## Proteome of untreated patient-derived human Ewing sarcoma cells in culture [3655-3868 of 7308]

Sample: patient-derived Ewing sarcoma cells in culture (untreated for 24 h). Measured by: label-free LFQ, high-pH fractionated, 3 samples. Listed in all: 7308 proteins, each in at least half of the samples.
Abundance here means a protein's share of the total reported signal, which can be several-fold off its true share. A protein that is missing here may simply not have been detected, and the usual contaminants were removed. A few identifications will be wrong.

3655. GALNS – N-acetylgalactosamine-6-sulfatase	18 ppm
3656. STK11IP – Serine/threonine-protein kinase 11-interacting protein	18 ppm
3657. PBXIP1 – Pre-B-cell leukemia transcription factor-interacting protein 1	18 ppm
3658. KCNE4 – Potassium voltage-gated channel subfamily E member 4	18 ppm
3659. SLC6A15 – Sodium-dependent neutral amino acid transporter B(0)AT2	18 ppm
3660. RNASEH2B – Ribonuclease H2 subunit B	18 ppm
3661. UBE3C – Ubiquitin-protein ligase E3C	18 ppm
3662. C19orf25 – UPF0449 protein C19orf25	18 ppm
3663. ACOT1/ACOT2 – Acyl-coenzyme A thioesterase 1	18 ppm
3664. CLEC16A – Protein CLEC16A	18 ppm
3665. THG1L – Probable tRNA(His) guanylyltransferase	18 ppm
3666. SPC25 – Kinetochore protein Spc25	18 ppm
3667. DHRS4 – Dehydrogenase/reductase SDR family member 4	17 ppm
3668. CHD2 – Chromodomain-helicase-DNA-binding protein 2	17 ppm
3669. NGFR – Tumor necrosis factor receptor superfamily member 16	17 ppm
3670. GEMIN4 – Gem-associated protein 4	17 ppm
3671. SDK1 – Protein sidekick-1	17 ppm
3672. POLD3 – DNA polymerase delta subunit 3	17 ppm
3673. WIZ – WIZ zinc finger	17 ppm
3674. UPF2 – Regulator of nonsense transcripts 2	17 ppm
3675. DNAAF10 – Dynein axonemal assembly factor 10	17 ppm
3676. EPPK1 – Epiplakin	17 ppm
3677. DKK2 – Dickkopf-related protein 2	17 ppm
3678. RRP1B – Ribosomal RNA processing protein 1 homolog B	17 ppm
3679. LRRC41 – Leucine-rich repeat-containing protein 41	17 ppm
3680. ARL6IP4 – ADP-ribosylation factor-like protein 6-interacting protein 4	17 ppm
3681. PNPO – Pyridoxine-5'-phosphate oxidase	17 ppm
3682. GCDH – Glutaryl-CoA dehydrogenase, mitochondrial	17 ppm
3683. EXOC5 – Exocyst complex component 5	17 ppm
3684. BUB1 – Mitotic checkpoint serine/threonine-protein kinase BUB1	17 ppm
3685. USP36 – Ubiquitin carboxyl-terminal hydrolase 36	17 ppm
3686. ANKRD17 – Ankyrin repeat domain-containing protein 17	17 ppm
3687. VPS50 – Syndetin	17 ppm
3688. ITSN1 – Intersectin-1	17 ppm
3689. STX10 – Syntaxin-10	17 ppm
3690. TLE5 – TLE family member 5	17 ppm
3691. PPM1E – Protein phosphatase 1E	17 ppm
3692. HMG20A – High mobility group protein 20A	17 ppm
3693. ATPAF1 – ATP synthase mitochondrial F1 complex assembly factor 1	17 ppm
3694. RP2 – Protein XRP2	17 ppm
3695. CTH – Cystathionine gamma-lyase	17 ppm
3696. STEEP1 – STING ER exit protein	17 ppm
3697. FAHD2A – Oxaloacetate tautomerase FAHD2A, mitochondrial	17 ppm
3698. EP400 – E1A-binding protein p400	17 ppm
3699. FABP3 – Fatty acid-binding protein, heart	17 ppm
3700. MAD2L2 – Mitotic spindle assembly checkpoint protein MAD2B	17 ppm
3701. POLRMT – DNA-directed RNA polymerase, mitochondrial	17 ppm
3702. MTMR3 – Phosphatidylinositol-3,5-bisphosphate 3-phosphatase MTMR3	17 ppm
3703. GTF3C2 – General transcription factor 3C polypeptide 2	17 ppm
3704. TTI1 – TELO2-interacting protein 1 homolog	17 ppm
3705. KRI1 – Protein KRI1 homolog	17 ppm
3706. TTC5 – Tetratricopeptide repeat protein 5	17 ppm
3707. SYNGR2 – Synaptogyrin-2	17 ppm
3708. FADS1 – Acyl-CoA (8-3)-desaturase	17 ppm
3709. EXOSC7 – Exosome complex component RRP42	17 ppm
3710. ACSS3 – Acyl-CoA synthetase short-chain family member 3, mitochondrial	17 ppm
3711. TRAPPC2L – Trafficking protein particle complex subunit 2-like protein	17 ppm
3712. TGFBR1 – TGF-beta receptor type-1	17 ppm
3713. NGLY1 – Peptide-N(4)-(N-acetyl-beta-glucosaminyl)asparagine amidase	17 ppm
3714. TUBGCP2 – Gamma-tubulin complex component 2	17 ppm
3715. BRAT1 – Integrator complex assembly factor BRAT1	17 ppm
3716. TMEM127 – Transmembrane protein 127	17 ppm
3717. TLK2 – Serine/threonine-protein kinase tousled-like 2	17 ppm
3718. RIDA – 2-iminobutanoate/2-iminopropanoate deaminase	17 ppm
3719. WDR48 – WD repeat-containing protein 48	17 ppm
3720. RABL3 – Rab-like protein 3	17 ppm
3721. F11R – Junctional adhesion molecule A	17 ppm
3722. SMN1 – Survival motor neuron protein	17 ppm
3723. PIP5K1A – Phosphatidylinositol 4-phosphate 5-kinase type-1 alpha	17 ppm
3724. ERLEC1 – Endoplasmic reticulum lectin 1	17 ppm
3725. SMARCD2 – SWI/SNF-related matrix-associated actin-dependent regulator of chromatin subfamily D member 2	17 ppm
3726. TRAM1 – Translocating chain-associated membrane protein 1	17 ppm
3727. IGBP1 – Immunoglobulin-binding protein 1	17 ppm
3728. ATG16L1 – Autophagy-related protein 16-1	17 ppm
3729. ERI1 – 3'-5' exoribonuclease 1	17 ppm
3730. ZFC3H1 – Zinc finger C3H1 domain-containing protein	17 ppm
3731. ARL15 – ADP-ribosylation factor-like protein 15	17 ppm
3732. KATNB1 – Katanin p80 WD40 repeat-containing subunit B1	17 ppm
3733. S100PBP – S100P-binding protein	17 ppm
3734. CDC25B – M-phase inducer phosphatase 2	17 ppm
3735. RFC1 – Replication factor C subunit 1	17 ppm
3736. CPQ – Carboxypeptidase Q	17 ppm
3737. ADD3 – Gamma-adducin	17 ppm
3738. HBEGF – Proheparin-binding EGF-like growth factor	17 ppm
3739. SIPA1 – Signal-induced proliferation-associated protein 1	17 ppm
3740. TTK – Dual specificity protein kinase TTK	17 ppm
3741. FZD7 – Frizzled-7	17 ppm
3742. DCAF13 – DDB1- and CUL4-associated factor 13	17 ppm
3743. LARP7 – La-related protein 7	17 ppm
3744. SLC12A9 – Solute carrier family 12 member 9	17 ppm
3745. MRTFB – Myocardin-related transcription factor B	17 ppm
3746. NDUFAF4 – NADH dehydrogenase [ubiquinone] 1 alpha subcomplex assembly factor 4	17 ppm
3747. IGSF8 – Immunoglobulin superfamily member 8	17 ppm
3748. APPL1 – DCC-interacting protein 13-alpha	17 ppm
3749. ZWILCH – Protein zwilch homolog	17 ppm
3750. LMF2 – Lipase maturation factor 2	16 ppm
3751. LMO7 – LIM domain only protein 7	16 ppm
3752. FHL3 – Four and a half LIM domains protein 3	16 ppm
3753. CBL – E3 ubiquitin-protein ligase CBL	16 ppm
3754. PCDHB16 – Protocadherin beta-16	16 ppm
3755. WRNIP1 – ATPase WRNIP1	16 ppm
3756. PCF11 – Pre-mRNA cleavage complex 2 protein Pcf11	16 ppm
3757. RAB23 – Ras-related protein Rab-23	16 ppm
3758. SAAL1 – Protein SAAL1	16 ppm
3759. CDC42BPA – Serine/threonine-protein kinase MRCK alpha	16 ppm
3760. PIEZO1 – Piezo-type mechanosensitive ion channel component 1	16 ppm
3761. RARS2 – Probable arginine--tRNA ligase, mitochondrial	16 ppm
3762. NELFA – Negative elongation factor A	16 ppm
3763. POLG – DNA polymerase subunit gamma-1	16 ppm
3764. CEP85 – Centrosomal protein of 85 kDa	16 ppm
3765. SETD7 – Histone-lysine N-methyltransferase SETD7	16 ppm
3766. NFU1 – NFU1 iron-sulfur cluster scaffold homolog, mitochondrial	16 ppm
3767. CYP2U1 – Cytochrome P450 2U1	16 ppm
3768. MRPS26 – Small ribosomal subunit protein mS26	16 ppm
3769. PUS7 – Pseudouridylate synthase 7 homolog	16 ppm
3770. FOXK1 – Forkhead box protein K1	16 ppm
3771. WDR46 – WD repeat-containing protein 46	16 ppm
3772. WASL – Actin nucleation-promoting factor WASL	16 ppm
3773. URB2 – Unhealthy ribosome biogenesis protein 2 homolog	16 ppm
3774. KCT2 – Keratinocyte-associated transmembrane protein 2	16 ppm
3775. ITGAV – Integrin alpha-V	16 ppm
3776. RAPGEF2 – Rap guanine nucleotide exchange factor 2	16 ppm
3777. IRS2 – Insulin receptor substrate 2	16 ppm
3778. TRMT1 – tRNA (guanine(26)-N(2))-dimethyltransferase	16 ppm
3779. GDAP1 – Ganglioside-induced differentiation-associated protein 1	16 ppm
3780. CLSPN – Claspin	16 ppm
3781. SOX6 – Transcription factor SOX-6	16 ppm
3782. TIMP3 – Metalloproteinase inhibitor 3	16 ppm
3783. TTL – Tubulin--tyrosine ligase	16 ppm
3784. TAB1 – TGF-beta-activated kinase 1 and MAP3K7-binding protein 1	16 ppm
3785. STAM2 – Signal transducing adapter molecule 2	16 ppm
3786. MAPRE2 – Microtubule-associated protein RP/EB family member 2	16 ppm
3787. SLCO3A1 – Solute carrier organic anion transporter family member 3A1	16 ppm
3788. RANBP10 – Ran-binding protein 10	16 ppm
3789. FASTKD5 – FAST kinase domain-containing protein 5, mitochondrial	16 ppm
3790. HAUS6 – HAUS augmin-like complex subunit 6	16 ppm
3791. MRPS23 – Small ribosomal subunit protein mS23	16 ppm
3792. GMEB1 – Glucocorticoid modulatory element-binding protein 1	16 ppm
3793. NECTIN2 – Nectin-2	16 ppm
3794. SERINC3 – Serine incorporator 3	16 ppm
3795. MTMR2 – Phosphatidylinositol-3,5-bisphosphate 3-phosphatase MTMR2	16 ppm
3796. ZDHHC5 – Palmitoyltransferase ZDHHC5	16 ppm
3797. MYO5A – Unconventional myosin-Va	16 ppm
3798. SMARCAD1 – SWI/SNF-related matrix-associated actin-dependent regulator of chromatin subfamily A containing DEAD/H box 1	16 ppm
3799. ASCC2 – Activating signal cointegrator 1 complex subunit 2	16 ppm
3800. WDR62 – WD repeat-containing protein 62	16 ppm
3801. SLC25A10 – Mitochondrial dicarboxylate carrier	16 ppm
3802. PTGER4 – Prostaglandin E2 receptor EP4 subtype	16 ppm
3803. CNOT8 – CCR4-NOT transcription complex subunit 8	16 ppm
3804. RBMXL1 – RNA binding motif protein, X-linked-like-1	16 ppm
3805. SGPL1 – Sphingosine-1-phosphate lyase 1	16 ppm
3806. PLCB1 – 1-phosphatidylinositol 4,5-bisphosphate phosphodiesterase beta-1	16 ppm
3807. STX2 – Syntaxin-2	16 ppm
3808. PSMG1 – Proteasome assembly chaperone 1	16 ppm
3809. LMAN2L – VIP36-like protein	16 ppm
3810. CIZ1 – Cip1-interacting zinc finger protein	16 ppm
3811. FOXRED1 – FAD-dependent oxidoreductase domain-containing protein 1	16 ppm
3812. PPP1R9B – Neurabin-2	16 ppm
3813. TST – Thiosulfate sulfurtransferase	16 ppm
3814. TM7SF3 – Transmembrane 7 superfamily member 3	16 ppm
3815. GLA – Alpha-galactosidase A	16 ppm
3816. UNG – Uracil-DNA glycosylase	16 ppm
3817. YME1L1 – ATP-dependent zinc metalloprotease YME1L1	16 ppm
3818. ANKRD52 – Serine/threonine-protein phosphatase 6 regulatory ankyrin repeat subunit C	16 ppm
3819. POLR1E – DNA-directed RNA polymerase I subunit RPA49	16 ppm
3820. FRYL – Protein furry homolog-like	16 ppm
3821. INTS14 – Integrator complex subunit 14	16 ppm
3822. YRDC – Threonylcarbamoyl-AMP synthase	16 ppm
3823. LMCD1 – LIM and cysteine-rich domains protein 1	16 ppm
3824. ORC3 – Origin recognition complex subunit 3	16 ppm
3825. TDP2 – Tyrosyl-DNA phosphodiesterase 2	16 ppm
3826. LIMD2 – LIM domain-containing protein 2	16 ppm
3827. TRIM56 – E3 ubiquitin-protein ligase TRIM56	16 ppm
3828. GLT8D1 – Glycosyltransferase 8 domain-containing protein 1	16 ppm
3829. ORC4 – Origin recognition complex subunit 4	16 ppm
3830. RNF126 – E3 ubiquitin-protein ligase RNF126	16 ppm
3831. MRPL28 – Large ribosomal subunit protein bL28m	16 ppm
3832. ZMYM2 – Zinc finger MYM-type protein 2	16 ppm
3833. CBX8 – Chromobox protein homolog 8	16 ppm
3834. HERC1 – Probable E3 ubiquitin-protein ligase HERC1	16 ppm
3835. BAG3 – BAG family molecular chaperone regulator 3	16 ppm
3836. MRRF – Ribosome-recycling factor, mitochondrial	16 ppm
3837. EMC2 – ER membrane protein complex subunit 2	16 ppm
3838. TPM1 – Tropomyosin 1	16 ppm
3839. MIPEP – Mitochondrial intermediate peptidase	16 ppm
3840. NTNG1 – Netrin-G1	16 ppm
3841. OSTM1 – Osteopetrosis-associated transmembrane protein 1	16 ppm
3842. NT5C3A – Cytosolic 5'-nucleotidase 3A	16 ppm
3843. TSPAN6 – Tetraspanin-6	16 ppm
3844. PPP1R12C – Protein phosphatase 1 regulatory subunit 12C	16 ppm
3845. CARMIL2 – Capping protein, Arp2/3 and myosin-I linker protein 2	16 ppm
3846. FAM98A – Protein FAM98A	16 ppm
3847. ATP7A – Copper-transporting ATPase 1	16 ppm
3848. PDCD2L – Programmed cell death protein 2-like	16 ppm
3849. KDELR1 – ER lumen protein-retaining receptor 1	16 ppm
3850. CEP112 – Centrosomal protein of 112 kDa	16 ppm
3851. TRIM21 – E3 ubiquitin-protein ligase TRIM21	16 ppm
3852. NRDE2 – Nuclear exosome regulator NRDE2	16 ppm
3853. NCOA7 – Nuclear receptor coactivator 7	16 ppm
3854. EPM2AIP1 – EPM2A-interacting protein 1	15 ppm
3855. BRD2 – Bromodomain-containing protein 2	15 ppm
3856. ARMC10 – Armadillo repeat-containing protein 10	15 ppm
3857. USP25 – Ubiquitin carboxyl-terminal hydrolase 25	15 ppm
3858. PSMG2 – Proteasome assembly chaperone 2	15 ppm
3859. PPM1B – Protein phosphatase 1B	15 ppm
3860. MAP3K20 – Mitogen-activated protein kinase kinase kinase 20	15 ppm
3861. KHDC4 – KH homology domain-containing protein 4	15 ppm
3862. KLHL42 – Kelch-like protein 42	15 ppm
3863. MRPL48 – Large ribosomal subunit protein mL48	15 ppm
3864. RAB34 – Ras-related protein Rab-34	15 ppm
3865. ODR4 – Protein odr-4 homolog	15 ppm
3866. GTF2H2C – General transcription factor IIH subunit 2-like protein	15 ppm
3867. RIGI – Antiviral innate immune response receptor RIG-I	15 ppm
3868. UBE2G2 – Ubiquitin-conjugating enzyme E2 G2	15 ppm